**Chlorocebus sabaeus NOP58 ribonucleoprotein (NOP58)**

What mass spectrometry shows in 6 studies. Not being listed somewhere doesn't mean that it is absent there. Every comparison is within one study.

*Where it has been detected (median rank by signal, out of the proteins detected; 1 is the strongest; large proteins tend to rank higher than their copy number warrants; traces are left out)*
COS-7 cells | no. 600 of 7900 (1 study)
Vero E6 cells (Chlorocebus sabaeus with Severe acute respiratory syndrome coronavirus 2) | no. 620 of 4300 (5 studies, 440 to 1800)
Vero E6 cells | no. 2000 of 5100 (2 studies, 1600 to 2400)